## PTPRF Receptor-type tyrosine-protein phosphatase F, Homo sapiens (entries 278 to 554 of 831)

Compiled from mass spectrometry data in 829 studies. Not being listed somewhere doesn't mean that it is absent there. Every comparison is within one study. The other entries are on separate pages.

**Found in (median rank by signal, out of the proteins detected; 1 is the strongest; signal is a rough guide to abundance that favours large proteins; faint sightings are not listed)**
Calu-3 cells — no. 3100 of 7400 (2 studies)
HUVEC — no. 3100 of 7500 (4 studies, 2800 to 3300)
iPSC-derived cardiomyocytes — no. 3800 of 11000 (1 study)
HGEK-16 gingival keratinocytes (Homo sapiens with Aggregatibacter aphrophilus) — no. 2100 of 3300 (1 study)
NBL-S cells — no. 2300 of 3900 (1 study)
colon mucosa — no. 2400 of 4600 (2 studies, 2100 to 2800)
foreskin fibroblasts — no. 3100 of 7200 (1 study)
aortic endothelial cells — no. 2800 of 6100 (2 studies, 2000 to 3700)
HEK293T cells (Homo sapiens with Severe acute respiratory syndrome coronavirus 2) — no. 2600 of 5200 (1 study)
brain microvascular endothelial cells — no. 2600 of 5100 (4 studies, 2100 to 4300)
A549 cells (Homo sapiens with Influenza B virus) — no. 2700 of 5300 (1 study)
LS1034 cells — no. 3200 of 7900 (1 study)
HPNE cells — no. 2600 of 4900 (1 study)
HMC3 cells — no. 3300 of 8100 (2 studies, 2900 to 3700)
HCCLM3 cells — no. 2800 of 5800 (1 study)
iPSC-derived astrocytes — no. 3000 of 6800 (4 studies, 2700 to 4000)
HPAF-II cells — no. 2600 of 4900 (1 study)
colorectal adenoma — no. 2700 of 5200 (2 studies, 2200 to 3100)
Caki-1 cells — no. 2100 of 3400 (1 study)
cultured cancer cells — no. 3400 of 8300 (1 study)
RCC4 cells — no. 3000 of 6300 (1 study)
substantia nigra — no. 2600 of 5000 (2 studies, 2400 to 2900)
meninges — no. 2100 of 3100 (1 study)
frontal lobe — no. 2000 of 3000 (1 study)
pancreatic islets — no. 2800 of 5800 (2 studies, 2200 to 3400)
CA1 region of hippocampus — no. 2700 of 5300 (1 study)
coronary artery endothelial cells — no. 2600 of 4800 (2 studies)
IMR-32 cells — no. 2100 of 3200 (1 study)
brainstem organoids — no. 2100 of 3000 (1 study)
fibroblasts (Homo sapiens with Murine respirovirus) — no. 3200 of 7300 (1 study)
HGEK-16 gingival keratinocytes (Homo sapiens with Aggregatibacter actinomycetemcomitans) — no. 2200 of 3300 (1 study)
HEK293 Flp-In cells — no. 3500 of 8400 (1 study)
Caco-2 cells (Homo sapiens with Severe acute respiratory syndrome coronavirus 2) — no. 3000 of 6300 (2 studies, 2500 to 3500)
ES-2 cells — no. 2700 of 4800 (1 study)
induced neurons — no. 3400 of 7600 (3 studies, 1100 to 5000)
PeTa cells — no. 2300 of 3700 (1 study)
exocrine pancreas — no. 3200 of 6700 (1 study)
HSC-6 cells — no. 2200 of 3200 (1 study)
keratinocytes — no. 2500 of 4100 (4 studies, 1700 to 2900)
VL-17A cells — no. 3100 of 6100 (1 study)
frontal cortex — no. 2400 of 3900 (4 studies, 1700 to 2900)
colon — no. 2900 of 5600 (2 studies, 2600 to 3300)
diffuse intrinsic pontine glioma cells — no. 2500 of 4100 (1 study)
Kasumi-1 cells — no. 2600 of 4200 (1 study)
H441 cells — no. 3500 of 7700 (2 studies, 2200 to 4800)
EBC-1 cells — no. 3300 of 7100 (1 study)
HCC1937 cells — no. 2500 of 4100 (1 study)
differentiated neural progenitor cells — no. 3100 of 5900 (1 study)
OVSAHO cells — no. 2800 of 5000 (1 study)
AML cells — no. 3300 of 6600 (1 study)
pancreatic stellate cells — no. 2600 of 4200 (1 study)
hippocampus — no. 2800 of 4800 (3 studies, 2800 to 2900)
HepAD38 cells — no. 2700 of 4400 (1 study)
trophectoderm-like cells — no. 3800 of 8600 (1 study)
exocrine pancreas parenchyma — no. 3100 of 5900 (1 study)
PANC-1 cells — no. 3700 of 8200 (2 studies, 1400 to 6000)
skin organoid epidermis — no. 3400 of 7100 (1 study)
mesangial cells — no. 3400 of 6800 (1 study)
Flp-In T-REx 293 cells — no. 3700 of 8300 (1 study)
lung tumor — no. 3100 of 5900 (2 studies, 2200 to 4100)
bile duct — no. 2800 of 4600 (1 study)
Caco-2 cells — no. 3400 of 6800 (3 studies, 910 to 3800)
lung adenocarcinoma cells — no. 3500 of 7100 (2 studies, 1800 to 5100)
dermal microvascular endothelial cells — no. 3400 of 6700 (2 studies, 3000 to 3700)
HL-60 cells — no. 2500 of 3800 (1 study)
HEK293A cells — no. 2700 of 4400 (1 study)
hESC-derived organoids — no. 3500 of 7200 (1 study)
OVCAR-3 cells — no. 3900 of 8700 (2 studies, 3500 to 4200)
CCRF-CEM cells — no. 2500 of 3600 (1 study)
brain endothelial cells — no. 3900 of 8500 (1 study)
U251 cells — no. 3100 of 5400 (1 study)
liver metastasis — no. 3500 of 7000 (1 study)
SW1990 cells — no. 3500 of 7000 (1 study)
LOUCY cells — no. 2500 of 3600 (1 study)
brainstem — no. 2700 of 4000 (1 study)
pancreatic duct-like organoids — no. 3000 of 5200 (2 studies, 2000 to 4100)
K562 cells — no. 3800 of 8100 (5 studies, 1800 to 5200)
H9 embryonic stem cells — no. 2900 of 4600 (1 study)
Jurkat cells — no. 3500 of 6800 (5 studies, 2400 to 5700)
hepatic stellate cells — no. 3400 of 6400 (1 study)
soleus muscle — no. 3200 of 5800 (1 study)
AsPC-1 cells — no. 3500 of 6700 (1 study)
BLM cells — no. 3700 of 7700 (1 study)
osteoblasts — no. 3600 of 7100 (1 study)
bone marrow mesenchymal stem cells — no. 3600 of 7100 (1 study)
ovarian clear cell carcinoma cells — no. 3400 of 6100 (1 study)
RKO cells — no. 3400 of 6500 (6 studies, 2800 to 4000)
kidney — no. 3400 of 6400 (1 study)
SK-MEL-147 cells — no. 3800 of 8000 (1 study)
PSN1 cells — no. 4100 of 8900 (1 study)
telencephalic organoids — no. 3300 of 5900 (1 study)
cultured breast cell line — no. 3600 of 6900 (1 study)
NCI-H2030 cells — no. 3300 of 5600 (2 studies, 2700 to 3800)
K029A cells — no. 3400 of 6300 (1 study)
HaCaT cells — no. 4000 of 8400 (3 studies, 3800 to 4000)
stem cell-derived cerebral organoids — no. 3300 of 5600 (1 study)
valve interstitial cells — no. 3800 of 7600 (1 study)
lung microvascular endothelial cells — no. 3000 of 4600 (1 study)
transplanted colon organoids — no. 3600 of 6700 (1 study)
kidney endothelial cells — no. 4100 of 8500 (1 study)
nasal epithelium ALI culture — no. 2900 of 4300 (1 study)
iPSC-derived midbrain progenitor cells — no. 3600 of 6700 (1 study)
A549 cells (Homo sapiens with Influenza A virus) — no. 3700 of 7100 (2 studies, 3400 to 4100)
melanoma — no. 3800 of 7400 (2 studies, 2700 to 4900)
NIH:OVCAR-3 cells — no. 3200 of 4900 (1 study)
skin fibroblasts — no. 3400 of 5700 (3 studies, 1400 to 3600)
liver endothelial cells — no. 4200 of 8400 (1 study)
DKFZ-BT66 cells — no. 3400 of 5700 (1 study)
dermal fibroblasts — no. 3600 of 6400 (3 studies, 3300 to 5400)
SH-SY5Y cells — no. 4200 of 8600 (8 studies, middle half 3500 to 5400)
ERα-CALUX cells — no. 3100 of 4700 (1 study)
SW1463 cells — no. 4200 of 8600 (1 study)
hTERT RPE-1 cells — no. 4000 of 7800 (2 studies, 3600 to 4400)
2-cell embryo — no. 3600 of 6100 (1 study)
granulosa cells — no. 3500 of 5700 (1 study)
IGROV1 cells — no. 3300 of 5200 (1 study)
lung endothelial cells — no. 4200 of 8500 (1 study)
RD cells — no. 4100 of 7700 (2 studies, 3100 to 5000)
HFFF2 cells — no. 3800 of 6700 (1 study)
NCI-H1975 cells — no. 4200 of 7900 (1 study)
HFF-1 cells — no. 4000 of 7200 (2 studies, 3700 to 4400)
NCI-H929 cells — no. 4400 of 8500 (1 study)
pluripotent stem cells — no. 3600 of 5600 (1 study)
articular chondrocytes — no. 4000 of 7200 (1 study)
umbilical vein endothelial cells — no. 3700 of 5900 (3 studies, 2900 to 4100)
SW480 cells — no. 3900 of 6500 (2 studies, 3100 to 4700)
SW620 cells — no. 4400 of 7900 (1 study)
pancreatic tumor — no. 4500 of 8200 (2 studies, 4200 to 4800)
H460 cells — no. 4000 of 6500 (1 study)
anterior lens capsule — no. 3700 of 5500 (1 study)
SK-MEL-2 cells — no. 4100 of 6600 (1 study)
LS174T cells — no. 3900 of 6000 (1 study)
blastocyst — no. 3800 of 5800 (1 study)
hippocampal graft (Homo sapiens with Mus musculus) — no. 4500 of 7600 (1 study)
iPSC-derived endothelial cells — no. 4200 of 6700 (1 study)
bone marrow mesenchymal stromal cells — no. 4000 of 5800 (1 study)
skin tumor — no. 4200 of 6500 (1 study)
cholangiocytes — no. 4500 of 7500 (1 study)
SK-N-BE(2) cells — no. 4600 of 7600 (1 study)
jejunal mucosa — no. 4200 of 6400 (1 study)
germinal vesicle oocytes — no. 4100 of 6000 (1 study)
neural progenitor cells — no. 4600 of 7500 (2 studies, 4400 to 4700)
cardiac organoids — no. 4300 of 6600 (1 study)
OV231 cells — no. 4600 of 7200 (1 study)
cancer cell lines — no. 4400 of 6600 (1 study)
glioma stem cells — no. 5100 of 8500 (2 studies, 3300 to 6800)
jejunal enteroids — no. 4500 of 6700 (1 study)
iPSC-derived astrocytes (Homo sapiens with JC polyomavirus) — no. 4800 of 7600 (1 study)
LPS141 cells — no. 5300 of 8200 (1 study)

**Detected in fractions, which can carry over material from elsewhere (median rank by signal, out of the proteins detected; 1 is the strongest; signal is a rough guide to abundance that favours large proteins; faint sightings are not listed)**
MDA-MB-468 cells, culture medium — no. 18 of 2400 (1 study)
REH cells, cell surface — no. 20 of 2300 (1 study)
N/TERT keratinocytes, cell surface — no. 24 of 2800 (1 study)
THP-1 cells, cell surface — no. 15 of 540 (1 study)
pancreatic cancer cell lines, cell surface — no. 53 of 3600 (1 study)
SUP-B15 cells, cell surface — no. 44 of 2300 (1 study)
HPDE H6c7 cells, culture medium — no. 25 of 510 (1 study)
PANC-1 cells, cell surface — no. 56 of 1400 (1 study)
MCF-7 cells, extracellular vesicles — no. 68 of 2100 (3 studies, 40 to 580)
HPDE cells, culture medium — no. 77 of 2000 (1 study)
RS4;11 cells, cell surface — no. 90 of 2600 (1 study)
MIA PaCa-2 cells, culture medium — no. 89 of 2500 (3 studies, 41 to 200)
HNSCC cell lines, culture medium — no. 97 of 3000 (1 study)
HBEC3-KT cells, culture medium — no. 39 of 460 (1 study)
HBEC34-KT cells, culture medium — no. 70 of 1400 (1 study)
HaCaT cells, cell surface — no. 66 of 1100 (1 study)
NB-19 cells, culture medium — no. 56 of 750 (1 study)
plasma cells, cell surface — no. 120 of 3500 (1 study)
MDA-MB-231 cells, cell surface — no. 27 of 170 (1 study)
Kelly cells, culture medium — no. 56 of 690 (1 study)
RKO cells, culture medium — no. 110 of 2200 (1 study)
LNCaP cells, extracellular vesicles — no. 150 of 3800 (1 study)
MIA PaCa-2 cells, cell surface — no. 90 of 1300 (1 study)
T128 cells, cell surface — no. 130 of 2800 (1 study)
B-ALL cell lines, cell surface — no. 70 of 750 (1 study)
Ewing sarcoma xenograft tumors, plasma membrane (Homo sapiens with Mus musculus) — no. 110 of 1800 (1 study)
SW1573 cells, culture medium — no. 85 of 970 (1 study)
WI-26 fibroblasts, culture medium — no. 120 of 2000 (1 study)
H522 cells, culture medium — no. 100 of 1300 (1 study)
fibroblasts, culture medium — no. 110 of 1300 (1 study)
HEK293 cells, culture medium — no. 130 of 1900 (2 studies, 40 to 220)
pancreatic cancer cell lines, culture medium — no. 170 of 2900 (2 studies, 100 to 240)
cerebral organoids, extracellular vesicles — no. 120 of 1300 (1 study)
keratinocytes, culture medium — no. 130 of 1400 (2 studies, 74 to 180)
HFFF-TERT fibroblasts, cell surface — no. 150 of 1900 (2 studies, 79 to 210)
HCC4018 cells, culture medium — no. 130 of 1500 (1 study)
Capan-2 cells, culture medium — no. 82 of 560 (1 study)
PANC-1 cells, culture medium — no. 140 of 1600 (3 studies, 66 to 340)
colorectal cancer organoids, culture medium — no. 220 of 3700 (1 study)
A431 cells, culture medium — no. 120 of 1100 (1 study)
AsPC-1 cells, culture medium — no. 130 of 1300 (1 study)
OVCAR-8 cells, cell surface — no. 140 of 1300 (1 study)
HCC4011 cells, culture medium — no. 110 of 850 (1 study)
HEK293T cells, culture medium — no. 150 of 1600 (1 study)
HaCaT cells, culture medium — no. 140 of 1100 (1 study)
SHEP21N cells, membranes — no. 240 of 3200 (1 study)
MDA-MB-231 cells, culture medium — no. 220 of 2700 (3 studies, 66 to 250)
COLO 205 cells, culture medium — no. 200 of 2200 (1 study)
JEG-3 cells, extracellular vesicles (Homo sapiens with Zika virus) — no. 180 of 1600 (1 study)
lung cancer cell lines, culture medium — no. 290 of 4100 (1 study)
cancer-associated fibroblasts, culture medium — no. 300 of 4100 (1 study)
HEK293T cells, extracellular vesicles — no. 230 of 2300 (4 studies, 26 to 320)
colorectal cancer cell lines, culture medium — no. 320 of 4100 (1 study)
cerebrospinal fluid, bead-enriched fraction — no. 150 of 880 (1 study)
A549 cells, culture medium — no. 270 of 2900 (2 studies, 160 to 380)
H3255 cells, culture medium — no. 150 of 840 (1 study)
DiFi cells, supermeres — no. 170 of 1100 (2 studies, 160 to 170)
LAPC-4 cells, extracellular vesicles — no. 380 of 5600 (1 study)
LS1034 cells, culture medium — no. 390 of 5700 (1 study)
angular gyrus, sarkosyl-insoluble fraction — no. 450 of 7500 (1 study)
JEG-3 cells, extracellular vesicles — no. 210 of 1600 (1 study)
HepG2 cells, mitochondria — no. 220 of 1700 (1 study)
A3.01 cells, extracellular vesicles — no. 150 of 770 (1 study)
HCT116 cells, culture medium — no. 280 of 2400 (2 studies, 260 to 290)
HT-29 cells, culture medium — no. 270 of 2200 (1 study)
SUIT-2 cells, culture medium — no. 260 of 1900 (1 study)
NCI-H2081 cells, culture medium — no. 230 of 1400 (1 study)
HUVEC, culture medium — no. 350 of 3100 (1 study)
HCT116 cells, membranes — no. 400 of 3800 (1 study)
N/TERT keratinocytes, culture medium — no. 180 of 740 (1 study)
breast cancer cell lines, culture medium — no. 260 of 1500 (1 study)
HCC4006 cells, culture medium — no. 200 of 850 (1 study)
brain microvascular endothelial cells, extracellular vesicles — no. 340 of 2200 (2 studies, 250 to 420)
blood serum, depleted of abundant proteins — no. 230 of 1100 (1 study)
H1975 cells, culture medium — no. 220 of 920 (2 studies, 84 to 350)
HUVEC, extracellular matrix deposit — no. 300 of 1700 (1 study)
Caco-2 cells, culture medium — no. 340 of 2200 (1 study)
H1703 cells, culture medium — no. 250 of 1100 (1 study)
lung adenocarcinoma cell lines, membranes — no. 360 of 2200 (1 study)
T47D cells, mitochondria — no. 350 of 2100 (1 study)
MCF-12F cells, mitochondria — no. 350 of 2100 (1 study)
blood, depleted of abundant proteins — no. 270 of 1100 (1 study)
SK-N-AS cells, plasma membrane — no. 540 of 4400 (1 study)
BxPC-3 cells, culture medium — no. 420 of 2600 (1 study)
HEK293T cells, lysosomes — no. 440 of 2700 (1 study)
blood plasma, depleted of abundant proteins — no. 320 of 1400 (3 studies, 130 to 330)
pancreatic stellate cells, cell surface — no. 370 of 1800 (1 study)
AGS cells, extracellular vesicles — no. 340 of 1400 (1 study)
Man-13 embryonic stem cells, culture medium — no. 440 of 2300 (1 study)
COLO 205 cells, extracellular vesicles — no. 440 of 2100 (1 study)
MDA-MB-231 cells, mitochondria — no. 440 of 2100 (1 study)
HCT116 cells, extracellular vesicles — no. 420 of 1800 (1 study)
myoblasts, membranes — no. 540 of 3000 (1 study)
brain microvascular endothelial cells, culture medium — no. 420 of 1700 (1 study)
cerebrospinal fluid, extracellular vesicles — no. 370 of 1300 (1 study)
AGS cells, extracellular vesicles (Homo sapiens with Helicobacter pylori) — no. 410 of 1600 (1 study)
Expi293F cells, extracellular vesicles — no. 550 of 2900 (1 study)
iPSC-derived cardiomyocytes, culture medium — no. 410 of 1500 (1 study)
glioblastoma cells, culture medium — no. 500 of 2300 (1 study)
PNT2 cells, membranes — no. 600 of 3000 (1 study)
L363 cells, cell surface — no. 620 of 3000 (1 study)
Caco-2 cells, membranes — no. 600 of 2600 (1 study)
KM12L4a cells, culture medium — no. 610 of 2700 (1 study)
HS-5 cells, culture medium — no. 520 of 1900 (1 study)
SK-BR-3 cells, membranes — no. 610 of 2500 (1 study)
A549 cells, early endosomes (Homo sapiens with Influenza A virus) — no. 1100 of 7400 (1 study)
Huh7 cells, cytoplasm — no. 1000 of 5700 (1 study)
HT-29 cells, extracellular vesicles — no. 660 of 2300 (1 study)
Kelly cells, plasma membrane — no. 800 of 3400 (1 study)
nasal epithelial cells, mucus — no. 880 of 4000 (1 study)
SW480 cells, culture medium — no. 860 of 3700 (2 studies, 560 to 1200)
bronchial epithelial cells, mucus — no. 930 of 4000 (1 study)
HEK293T cells, REEP5-positive ER membrane vesicles — no. 940 of 3700 (1 study)
BLaER1 cells, chromatin — no. 1100 of 4800 (1 study)
IMR-5 cells, plasma membrane — no. 1100 of 4500 (1 study)
pancreatic ductal adenocarcinoma cells, secretome — no. 920 of 3100 (1 study)
PC-3 cells, extracellular vesicles — no. 1000 of 3600 (1 study)
HEK293 cells, mitochondria — no. 1200 of 5200 (4 studies, 520 to 1800)
metastatic melanoma tissue, extracellular vesicles — no. 1400 of 6000 (1 study)
NB-EBC1 cells, plasma membrane — no. 1300 of 5000 (1 study)
Jurkat cells, extracellular vesicles — no. 1300 of 4600 (1 study)
NBL-S cells, plasma membrane — no. 1300 of 4800 (1 study)
A549 cells, late endosomes (Homo sapiens with Influenza A virus) — no. 1600 of 7200 (1 study)
NLF cells, plasma membrane — no. 1300 of 4300 (1 study)
neuroblastoma xenograft, plasma membrane — no. 1300 of 4500 (1 study)
spinal cord, synaptoneurosomes — no. 1600 of 5500 (1 study)
HEK293T cells, microsomes — no. 1900 of 6400 (1 study)
glioblastoma cells, mitochondria-associated membranes — no. 2000 of 7500 (1 study)